== 5575715 (Elongation initiation factor 5C) in Aedes aegypti ==

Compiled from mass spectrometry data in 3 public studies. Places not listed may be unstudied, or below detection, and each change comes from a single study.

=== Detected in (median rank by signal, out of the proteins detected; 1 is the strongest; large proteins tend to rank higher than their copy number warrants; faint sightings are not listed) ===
midgut; no. 570 of 2900 (1 study)
Aag-2 cells; no. 550 of 1400 (1 study)
testis (Aedes aegypti with Wolbachia pipientis); no. 730 of 2400 (1 study)
Aag-2 cells (Aedes aegypti with Chikungunya virus); no. 560 of 1300 (1 study)
embryo (Aedes aegypti with Wolbachia pipientis); no. 590 of 1000 (1 study)